# Pseudomonas aeruginosa PA14_68260 – Probable c4-dicarboxylate-binding protein [A0A0H2ZHP8]

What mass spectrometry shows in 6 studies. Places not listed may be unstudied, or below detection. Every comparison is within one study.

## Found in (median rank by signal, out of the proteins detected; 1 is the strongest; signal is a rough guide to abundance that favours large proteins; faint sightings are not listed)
pellicle biofilm; rank 160 of 1800 (1 study)
cultured cells; rank 460 of 2600 (6 studies, 86 to 1100)

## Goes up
Pseudomonas aeruginosa UCBPP-PA14 cells in MOPS minimal medium | nutrient-replete growth vs 48 h nitrogen starvation | 2.2× (n=4)

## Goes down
Pseudomonas aeruginosa PA14 cells grown in metal-replete chemically defined medium | 10 µM calprotectin vs untreated | 1.6× (n=5)

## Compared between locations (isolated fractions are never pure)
Pseudomonas aeruginosa UCBPP-PA14 cells grown in minimal medium | polyphosphate granule-enriched pellet vs whole cell lysate | quantified only in Whole lysate (n=2)